Title: PRA1 family protein F3 (PRA1F3), Arabidopsis thaliana

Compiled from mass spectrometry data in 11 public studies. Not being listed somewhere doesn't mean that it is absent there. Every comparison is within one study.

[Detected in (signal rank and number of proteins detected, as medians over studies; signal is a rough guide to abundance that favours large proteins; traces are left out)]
- leaf: rank 1600 of 3700 (1 study)
- root: rank 2600 of 7100 (4 studies, 1700 to 4200)
- seed: rank 3500 of 7800 (1 study)
- whole plant: rank 3400 of 6300 (3 studies, 1400 to 3400)

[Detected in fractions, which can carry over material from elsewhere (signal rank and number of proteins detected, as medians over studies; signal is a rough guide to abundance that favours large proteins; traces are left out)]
- root, plasma membrane: rank 560 of 4800 (1 study)

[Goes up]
- nitrogen starvation vs control with nitrogen — Arabidopsis thaliana Col-0 plants — 5× (n=4)
- nitrogen starvation vs control with nitrogen, in atg5 knockout — Arabidopsis thaliana plants — 1.9× (n=4)
- nitrogen starvation vs control with nitrogen, in atg7 knockout — Arabidopsis thaliana plants — 1.8× (n=4)
- nitrogen starvation vs control with nitrogen, in atg8 nine-gene mutant — Arabidopsis thaliana plants — 1.6× (n=4)

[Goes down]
- 72 h white light vs 0 h (etiolated) — whole seedlings of Arabidopsis thaliana Col-0 grown 3 days in the dark — 37× (n=3)
- 96 h white light vs 0 h (etiolated) — whole seedlings of Arabidopsis thaliana Col-0 grown 3 days in the dark — 62× (n=3)